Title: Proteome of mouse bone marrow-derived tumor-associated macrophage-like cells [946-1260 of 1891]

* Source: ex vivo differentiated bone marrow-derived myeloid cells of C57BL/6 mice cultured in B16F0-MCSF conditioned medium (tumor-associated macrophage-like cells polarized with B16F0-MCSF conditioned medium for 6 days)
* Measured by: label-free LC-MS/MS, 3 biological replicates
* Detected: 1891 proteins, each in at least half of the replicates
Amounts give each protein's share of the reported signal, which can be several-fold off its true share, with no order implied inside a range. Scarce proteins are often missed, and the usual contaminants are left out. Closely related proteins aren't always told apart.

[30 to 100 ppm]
* Abcc1, Multidrug resistance-associated protein 1 [O35379]
* Abcf2, ATP-binding cassette sub-family F member 2 [Q99LE6]
* Acadm, Medium-chain specific acyl-CoA dehydrogenase, mitochondrial [P45952]
* Acot2, Acyl-coenzyme A thioesterase 2, mitochondrial [Q9QYR9]
* Acp1, Low molecular weight phosphotyrosine protein phosphatase [Q9D358]
* Acsl4, Long-chain-fatty-acid--CoA ligase 4 [Q9QUJ7]
* Acsl5, Long-chain-fatty-acid--CoA ligase 5 [Q8JZR0]
* Actl6a, Actin-like protein 6A [Q9Z2N8]
* Adam8, Disintegrin and metalloproteinase domain-containing protein 8 [Q05910]
* Adsl, Adenylosuccinate lyase [P54822]
* Amdhd2, N-acetylglucosamine-6-phosphate deacetylase [Q8JZV7]
* Ap1g1, AP-1 complex subunit gamma-1 [P22892]
* Ap1m1, AP-1 complex subunit mu-1 [P35585]
* Ap2a1, AP-2 complex subunit alpha-1 [P17426]
* Ap3b1, AP-3 complex subunit beta-1 [Q9Z1T1]
* Ap3s1, AP-3 complex subunit sigma-1 [Q9DCR2]
* Apmap, Adipocyte plasma membrane-associated protein [Q9D7N9]
* Apoe, Apolipoprotein E [P08226]
* Arf4, ADP-ribosylation factor 4 [P61750]
* Arf5, ADP-ribosylation factor 5 [P84084]
* Arf6, ADP-ribosylation factor 6 [P62331]
* Arhgap18, Rho GTPase-activating protein 18 [Q8K0Q5]
* Arhgap29, Rho GTPase-activating protein 29 [Q8CGF1]
* Arhgap45, Rho GTPase-activating protein 45 [Q3TBD2]
* Arhgef1, Rho guanine nucleotide exchange factor 1 [Q61210]
* Arl8b, ADP-ribosylation factor-like protein 8B [Q9CQW2]
* Asl, Argininosuccinate lyase [Q91YI0]
* Atp2b1, Plasma membrane calcium-transporting ATPase 1 [G5E829]
* Atp5if1, ATPase inhibitor, mitochondrial [O35143]
* Atxn10, Ataxin-10 [P28658]
* Bin2, Bridging integrator 2 [D3Z6Q9]
* Btn1a1, Butyrophilin subfamily 1 member A1 [Q62556]
* Bub3, Mitotic checkpoint protein BUB3 [Q9WVA3]
* Camp, Cathelicidin antimicrobial peptide [P51437]
* Cand1, Cullin-associated NEDD8-dissociated protein 1 [Q6ZQ38]
* Casp8, Caspase-8 [O89110]
* Cbr2, Carbonyl reductase [NADPH] 2 [P08074]
* Ccdc47, PAT complex subunit CCDC47 [Q9D024]
* Cdk1, Cyclin-dependent kinase 1 [P11440]
* Cdv3, Protein CDV3 [Q4VAA2]
* Cers2, Ceramide synthase 2 [Q924Z4]
* Ckap5, Cytoskeleton-associated protein 5 [A2AGT5]
* Cluh, Clustered mitochondria protein homolog [Q5SW19]
* Cnot1, CCR4-NOT transcription complex subunit 1 [Q6ZQ08]
* Cnpy2, Protein canopy homolog 2 [Q9QXT0]
* Cnpy3, Protein canopy homolog 3 [Q9DAU1]
* Commd3, COMM domain-containing protein 3 [Q63829]
* Copb2, Coatomer subunit beta' [O55029]
* Cope, Coatomer subunit epsilon [O89079]
* Cops4, COP9 signalosome complex subunit 4 [O88544]
* Copz1, Coatomer subunit zeta-1 [P61924]
* Cpne1, Copine-1 [Q8C166]
* CS012, Protein C19orf12 homolog [Q8WUR0]
* Csde1, Cold shock domain-containing protein E1 [Q91W50]
* Cse1l, Exportin-2 [Q9ERK4]
* Csk, Tyrosine-protein kinase CSK [P41241]
* Cst3, Cystatin-C [P21460]
* Ddx21, Nucleolar RNA helicase 2 [Q9JIK5]
* Degs1, Sphingolipid delta(4)-desaturase DES1 [O09005]
* Dek, Protein DEK [Q7TNV0]
* Diaph1, Protein diaphanous homolog 1 [O08808]
* Dnaja2, DnaJ homolog subfamily A member 2 [Q9QYJ0]
* Dock10, Dedicator of cytokinesis protein 10 [Q8BZN6]
* Dock2, Dedicator of cytokinesis protein 2 [Q8C3J5]
* Dock8, Dedicator of cytokinesis protein 8 [Q8C147]
* Dusp3, Dual specificity protein phosphatase 3 [Q9D7X3]
* Ech1, Delta(3,5)-Delta(2,4)-dienoyl-CoA isomerase, mitochondrial [O35459]
* Eci1, Enoyl-CoA delta isomerase 1, mitochondrial [P42125]
* Eef1d, Elongation factor 1-delta [P57776]
* Eif2s2, Eukaryotic translation initiation factor 2 subunit 2 [Q99L45]
* Eif4e, Eukaryotic translation initiation factor 4E [P63073]
* Elob, Elongin-B [P62869]
* Epdr1, Mammalian ependymin-related protein 1 [Q99M71]
* Erc1, ELKS/Rab6-interacting/CAST family member 1 [Q99MI1]
* Erlin2, Erlin-2 [Q8BFZ9]
* Evl, Ena/VASP-like protein [P70429]
* Faf2, FAS-associated factor 2 [Q3TDN2]
* Fam162a, Protein FAM162A [Q9D6U8]
* Farsa, Phenylalanine--tRNA ligase alpha subunit [Q8C0C7]
* Farsb, Phenylalanine--tRNA ligase beta subunit [Q9WUA2]
* Fkbp4, Peptidyl-prolyl cis-trans isomerase FKBP4 [P30416]
* Fkbp8, Peptidyl-prolyl cis-trans isomerase FKBP8 [O35465]
* Fus, RNA-binding protein FUS [P56959]
* G3bp2, Ras GTPase-activating protein-binding protein 2 [P97379]
* Galk1, Galactokinase [Q9R0N0]
* Gart, Trifunctional purine biosynthetic protein adenosine-3 [Q64737]
* Gas7, Growth arrest-specific protein 7 [Q60780]
* Gatd3, Glutamine amidotransferase-like class 1 domain-containing protein 3, mitochondrial [Q9D172]
* Gfus, GDP-L-fucose synthase [P23591]
* Glipr2, Golgi-associated plant pathogenesis-related protein 1 [Q9CYL5]
* Glod4, Glyoxalase domain-containing protein 4 [Q9CPV4]
* Gmip, GEM-interacting protein [Q6PGG2]
* Gmps, GMP synthase [glutamine-hydrolyzing] [Q3THK7]
* Gnb1, Guanine nucleotide-binding protein G(I)/G(S)/G(T) subunit beta-1 [P62874]
* Gnpda1, Glucosamine-6-phosphate deaminase 1 [O88958]
* Golga4, Golgin subfamily A member 4 [Q91VW5]
* Gorasp2, Golgi reassembly-stacking protein 2 [Q99JX3]
* Gsto1, Glutathione S-transferase omega-1 [O09131]
* H2bc14, Histone H2B type 1-M [P10854]
* Hcfc1, Host cell factor 1 [Q61191]
* Hck, Tyrosine-protein kinase HCK [P08103]
* Hdgfl2, Hepatoma-derived growth factor-related protein 2 [Q3UMU9]
* Hibch, 3-hydroxyisobutyryl-CoA hydrolase, mitochondrial [Q8QZS1]
* Hic2, Hypermethylated in cancer 2 protein [Q9JLZ6]
* Hist1h2bp, Histone H2B type 1-P [Q8CGP2]
* Hnrnph1, Heterogeneous nuclear ribonucleoprotein H [O35737]
* Hnrnpul1, Heterogeneous nuclear ribonucleoprotein U-like protein 1 [Q8VDM6]
* Hp1bp3, Heterochromatin protein 1-binding protein 3 [Q3TEA8]
* Hpse, Heparanase [Q6YGZ1]
* Hsd11b1, 11-beta-hydroxysteroid dehydrogenase 1 [P50172]
* Hsd17b11, Estradiol 17-beta-dehydrogenase 11 [Q9EQ06]
* Htatip2, Protein HTATIP2 [Q9Z2G9]
* Impa1, Inositol monophosphatase 1 [O55023]
* Isoc2a, Isochorismatase domain-containing protein 2A [P85094]
* Itga5, Integrin alpha-5 [P11688]
* Kcnh1, Voltage-gated delayed rectifier potassium channel KCNH1 [Q60603]
* Kctd16, BTB/POZ domain-containing protein KCTD16 [Q5DTY9]
* Kif5b, Kinesin-1 heavy chain [Q61768]
* Kpna6, Importin subunit alpha-7 [O35345]
* Lbr, Delta(14)-sterol reductase LBR [Q3U9G9]
* Lman1, Protein ERGIC-53 [Q9D0F3]
* Lpcat2, Lysophosphatidylcholine acyltransferase 2 [Q8BYI6]
* Lpxn, Leupaxin [Q99N69]
* Lsm7, U6 snRNA-associated Sm-like protein LSm7 [Q9CQQ8]
* Lypla2, Acyl-protein thioesterase 2 [Q9WTL7]
* Macf1, Microtubule-actin cross-linking factor 1, isoforms 1/2/3/4 [Q9QXZ0]
* Man2a1, Alpha-mannosidase 2 [P27046]
* Man2b2, Epididymis-specific alpha-mannosidase [O54782]
* Map2k1, Dual specificity mitogen-activated protein kinase kinase 1 [P31938]
* Mapk14, Mitogen-activated protein kinase 14 [P47811]
* Marcksl1, MARCKS-related protein [P28667]
* Mcm2, DNA replication licensing factor MCM2 [P97310]
* Mcm4, DNA replication licensing factor MCM4 [P49717]
* Mcm6, DNA replication licensing factor MCM6 [P97311]
* Mki67, Proliferation marker protein Ki-67 [E9PVX6]
* Mmp9, Matrix metalloproteinase-9 [P41245]
* Mob1b, MOB kinase activator 1B [Q8BPB0]
* Mogs, Mannosyl-oligosaccharide glucosidase [Q80UM7]
* Msra, Mitochondrial peptide methionine sulfoxide reductase [Q9D6Y7]
* Mtap, S-methyl-5'-thioadenosine phosphorylase [Q9CQ65]
* Mthfd2, Bifunctional methylenetetrahydrofolate dehydrogenase/cyclohydrolase, mitochondrial [P18155]
* Mydgf, Myeloid-derived growth factor [Q9CPT4]
* Myg1, MYG1 exonuclease [Q9JK81]
* Naa50, N-alpha-acetyltransferase 50 [Q6PGB6]
* Napg, Gamma-soluble NSF attachment protein [Q9CWZ7]
* Napsa, Napsin-A [O09043]
* Ncstn, Nicastrin [P57716]
* Ndufb10, NADH dehydrogenase [ubiquinone] 1 beta subcomplex subunit 10 [Q9DCS9]
* Ndufb11, NADH dehydrogenase [ubiquinone] 1 beta subcomplex subunit 11, mitochondrial [O09111]
* Ndufc2, NADH dehydrogenase [ubiquinone] 1 subunit C2 [Q9CQ54]
* Ndufs1, NADH-ubiquinone oxidoreductase 75 kDa subunit, mitochondrial [Q91VD9]
* Ndufv1, NADH dehydrogenase [ubiquinone] flavoprotein 1, mitochondrial [Q91YT0]
* Nedd8, Ubiquitin-like protein NEDD8 [P29595]
* Nfu1, NFU1 iron-sulfur cluster scaffold homolog, mitochondrial [Q9QZ23]
* Nmes1, Normal mucosa of esophagus-specific gene 1 protein [Q810Q5]
* Nop56, Nucleolar protein 56 [Q9D6Z1]
* Nploc4, Nuclear protein localization protein 4 homolog [P60670]
* Nrap, Nebulin-related-anchoring protein [Q80XB4]
* Nrp1, Neuropilin-1 [P97333]
* Nt5c, 5'(3')-deoxyribonucleotidase, cytosolic type [Q9JM14]
* Nucb2, Nucleobindin-2 [P81117]
* Nutf2, Nuclear transport factor 2 [P61971]
* Oas1a, 2'-5'-oligoadenylate synthase 1A [P11928]
* Otub1, Ubiquitin thioesterase OTUB1 [Q7TQI3]
* Pacsin2, Protein kinase C and casein kinase substrate in neurons protein 2 [Q9WVE8]
* Pafah1b1, Platelet-activating factor acetylhydrolase IB subunit beta [P63005]
* Paox, Peroxisomal N(1)-acetyl-spermine/spermidine oxidase [Q8C0L6]
* Parp4, Protein mono-ADP-ribosyltransferase PARP4 [E9PYK3]
* Pcmt1, Protein-L-isoaspartate(D-aspartate) O-methyltransferase [P23506]
* Pcyox1, Prenylcysteine oxidase 1 [Q9CQF9]
* Pdap1, 28 kDa heat- and acid-stable phosphoprotein [Q3UHX2]
* Pdxdc1, Pyridoxal-dependent decarboxylase domain-containing protein 1 [Q99K01]
* Pebp1, Phosphatidylethanolamine-binding protein 1 [P70296]
* Pgam5, Serine/threonine-protein phosphatase PGAM5, mitochondrial [Q8BX10]
* Pgrmc1, Membrane-associated progesterone receptor component 1 [O55022]
* Pi4k2a, Phosphatidylinositol 4-kinase type 2-alpha [Q2TBE6]
* Pitrm1, Presequence protease, mitochondrial [Q8K411]
* Pkn1, Serine/threonine-protein kinase N1 [P70268]
* Pla2g4a, Cytosolic phospholipase A2 [P47713]
* Plcg2, 1-phosphatidylinositol 4,5-bisphosphate phosphodiesterase gamma-2 [Q8CIH5]
* Pld4, 5'-3' exonuclease PLD4 [Q8BG07]
* Plekho2, Pleckstrin homology domain-containing family O member 2 [Q8K124]
* Plpbp, Pyridoxal phosphate homeostasis protein [Q9Z2Y8]
* Pmpca, Mitochondrial-processing peptidase subunit alpha [Q9DC61]
* Pmpcb, Mitochondrial-processing peptidase subunit beta [Q9CXT8]
* Pnkp, Bifunctional polynucleotide phosphatase/kinase [Q9JLV6]
* Ppa1, Inorganic pyrophosphatase [Q9D819]
* Ppid, Peptidyl-prolyl cis-trans isomerase D [Q9CR16]
* Ppig, Peptidyl-prolyl cis-trans isomerase G [A2AR02]
* Ppp1r12a, Protein phosphatase 1 regulatory subunit 12A [Q9DBR7]
* Ppp3ca, Protein phosphatase 3 catalytic subunit alpha [P63328]
* Ppt1, Palmitoyl-protein thioesterase 1 [O88531]
* Prdx3, Thioredoxin-dependent peroxide reductase, mitochondrial [P20108]
* Prpf40a, Pre-mRNA-processing factor 40 homolog A [Q9R1C7]
* Prtn3, Myeloblastin [Q61096]
* Psmb10, Proteasome subunit beta type-10 [O35955]
* Psmb8, Proteasome subunit beta type-8 [P28063]
* Psmb9, Proteasome subunit beta type-9 [P28076]
* Psmd7, 26S proteasome non-ATPase regulatory subunit 7 [P26516]
* Psmd9, 26S proteasome non-ATPase regulatory subunit 9 [Q9CR00]
* Pstpip1, Proline-serine-threonine phosphatase-interacting protein 1 [P97814]
* Ptbp3, Polypyrimidine tract-binding protein 3 [Q8BHD7]
* Ptk2b, Protein-tyrosine kinase 2-beta [Q9QVP9]
* Ptpn1, Tyrosine-protein phosphatase non-receptor type 1 [P35821]
* Puf60, Poly(U)-binding-splicing factor PUF60 [Q3UEB3]
* Pycard, Apoptosis-associated speck-like protein containing a CARD [Q9EPB4]
* Pycr2, Pyrroline-5-carboxylate reductase 2 [Q922Q4]
* Qki, KH domain-containing RNA-binding protein QKI [Q9QYS9]
* Rab31, Ras-related protein Rab-31 [Q921E2]
* Rab32, Ras-related protein Rab-32 [Q9CZE3]
* Rab44, Ras-related protein Rab-44 [Q8CB87]
* Rab5b, Ras-related protein Rab-5B [P61021]
* Rab8a, Ras-related protein Rab-8A [P55258]
* Ralb, Ras-related protein Ral-B [Q9JIW9]
* Raly, RNA-binding protein Raly [Q64012]
* Rangap1, Ran GTPase-activating protein 1 [P46061]
* Rap2b, Ras-related protein Rap-2b [P61226]
* Rbpj, Recombining binding protein suppressor of hairless [P31266]
* Rcc1, Regulator of chromosome condensation [Q8VE37]
* Rcc2, Protein RCC2 [Q8BK67]
* Rcn2, Reticulocalbin-2 [Q8BP92]
* Rcsd1, CapZ-interacting protein [Q3UZA1]
* Rdx, Radixin [P26043]
* Rnpep, Aminopeptidase B [Q8VCT3]
* Rpl18a, Large ribosomal subunit protein eL20 [P62717]
* Rpl19, Large ribosomal subunit protein eL19 [P84099]
* Rpl28, Large ribosomal subunit protein eL28 [P41105]
* Rpl29, Large ribosomal subunit protein eL29 [P47915]
* Rpl31, Large ribosomal subunit protein eL31 [P62900]
* Rpl35a, Large ribosomal subunit protein eL33 [O55142]
* Rpl38, Large ribosomal subunit protein eL38 [Q9JJI8]
* Rpl7, Large ribosomal subunit protein uL30 [P14148]
* Rrm1, Ribonucleoside-diphosphate reductase large subunit [P07742]
* Rsu1, Ras suppressor protein 1 [Q01730]
* Sae1, SUMO-activating enzyme subunit 1 [Q9R1T2]
* Samm50, Sorting and assembly machinery component 50 homolog [Q8BGH2]
* Sarnp, SAP domain-containing ribonucleoprotein [Q9D1J3]
* Sart1, U4/U6.U5 tri-snRNP-associated protein 1 [Q9Z315]
* Scamp3, Secretory carrier-associated membrane protein 3 [O35609]
* Scfd1, Sec1 family domain-containing protein 1 [Q8BRF7]
* Sdhb, Succinate dehydrogenase [ubiquinone] iron-sulfur subunit, mitochondrial [Q9CQA3]
* Sec23b, Protein transport protein Sec23B [Q9D662]
* Septin11, Septin-11 [Q8C1B7]
* Serpinb2, Plasminogen activator inhibitor 2, macrophage [P12388]
* Sf3a1, Splicing factor 3A subunit 1 [Q8K4Z5]
* Sf3a3, Splicing factor 3A subunit 3 [Q9D554]
* Sf3b1, Splicing factor 3B subunit 1 [Q99NB9]
* Sfxn1, Sideroflexin-1 [Q99JR1]
* Sh3glb1, Endophilin-B1 [Q9JK48]
* Skp1, S-phase kinase-associated protein 1 [Q9WTX5]
* Slc16a3, Monocarboxylate transporter 4 [P57787]
* Slc25a11, Mitochondrial 2-oxoglutarate/malate carrier protein [Q9CR62]
* Slc7a8, Large neutral amino acids transporter small subunit 2 [Q9QXW9]
* Smc1a, Structural maintenance of chromosomes protein 1A [Q9CU62]
* Smc2, Structural maintenance of chromosomes protein 2 [Q8CG48]
* Smc3, Structural maintenance of chromosomes protein 3 [Q9CW03]
* Smchd1, Structural maintenance of chromosomes flexible hinge domain-containing protein 1 [Q6P5D8]
* Snrnp70, U1 small nuclear ribonucleoprotein 70 kDa [Q62376]
* Snrpf, Small nuclear ribonucleoprotein F [P62307]
* Snu13, NHP2-like protein 1 [Q9D0T1]
* Snx12, Sorting nexin-12 [O70493]
* Snx6, Sorting nexin-6 [Q6P8X1]
* Soat1, Sterol O-acyltransferase 1 [Q61263]
* Sp100, Nuclear autoantigen Sp-100 [O35892]
* Specc1, Cytospin-B [Q5SXY1]
* Sptan1, Spectrin alpha chain, non-erythrocytic 1 [P16546]
* Sptlc2, Serine palmitoyltransferase 2 [P97363]
* Srm, Spermidine synthase [Q64674]
* Srp68, Signal recognition particle subunit SRP68 [Q8BMA6]
* Srpra, Signal recognition particle receptor subunit alpha [Q9DBG7]
* Srrt, Serrate RNA effector molecule homolog [Q99MR6]
* Ssbp1, Single-stranded DNA-binding protein, mitochondrial [Q9CYR0]
* Ssr1, Translocon-associated protein subunit alpha [Q9CY50]
* Stk10, Serine/threonine-protein kinase 10 [O55098]
* Stk26, Serine/threonine-protein kinase 26 [Q99JT2]
* Strap, Serine-threonine kinase receptor-associated protein [Q9Z1Z2]
* Stx12, Syntaxin-12 [Q9ER00]
* Sumo1, Small ubiquitin-related modifier 1 [P63166]
* Sun2, SUN domain-containing protein 2 [Q8BJS4]
* Supt16h, FACT complex subunit SPT16 [Q920B9]
* Syne1, Nesprin-1 [Q6ZWR6]
* Tars1, Threonine--tRNA ligase 1, cytoplasmic [Q9D0R2]
* Tbc1d2, TBC1 domain family member 2A [B1AVH7]
* Tcof1, Treacle protein [O08784]
* Tecr, Very-long-chain enoyl-CoA reductase [Q9CY27]
* Timm50, Mitochondrial import inner membrane translocase subunit TIM50 [Q9D880]
* Tmed2, Transmembrane emp24 domain-containing protein 2 [Q9R0Q3]
* Tmx1, Thioredoxin-related transmembrane protein 1 [Q8VBT0]
* Tnpo1, Transportin-1 [Q8BFY9]
* Tom1, Target of Myb1 membrane trafficking protein [O88746]
* Tomm22, Mitochondrial import receptor subunit TOM22 homolog [Q9CPQ3]
* Top2a, DNA topoisomerase 2-alpha [Q01320]
* Tpp2, Tripeptidyl-peptidase 2 [Q64514]
* Tpr, Nucleoprotein TPR [F6ZDS4]
* Tra2a, Transformer-2 protein homolog alpha [Q6PFR5]
* Tra2b, Transformer-2 protein homolog beta [P62996]
* Trappc3, Trafficking protein particle complex subunit 3 [O55013]
* Trpv2, Transient receptor potential cation channel subfamily V member 2 [Q9WTR1]
* Twf1, Twinfilin-1 [Q91YR1]
* Txn, Thioredoxin [P10639]
* Ube2m, NEDD8-conjugating enzyme Ubc12 [P61082]
* Ube2v1, Ubiquitin-conjugating enzyme E2 variant 1 [Q9CZY3]
* Ubqln1, Ubiquilin-1 [Q8R317]
* Unc93b1, Protein unc-93 homolog B1 [Q8VCW4]
* Upp1, Uridine phosphorylase 1 [P52624]
* Vamp8, Vesicle-associated membrane protein 8 [O70404]
* Vps26b, Vacuolar protein sorting-associated protein 26B [Q8C0E2]
* Vps4b, Vacuolar protein sorting-associated protein 4B [P46467]
* Vti1b, Vesicle transport through interaction with t-SNAREs homolog 1B [O88384]
* Wars1, Tryptophan--tRNA ligase, cytoplasmic [P32921]
* Wasf2, Actin-binding protein WASF2 [Q8BH43]
* Wipf1, WAS/WASL-interacting protein family member 1 [Q8K1I7]
* Xab2, Pre-mRNA-splicing factor SYF1 [Q9DCD2]
* Zc3hav1, Zinc finger CCCH-type antiviral protein 1 [Q3UPF5]
* Zyx, Zyxin [Q62523]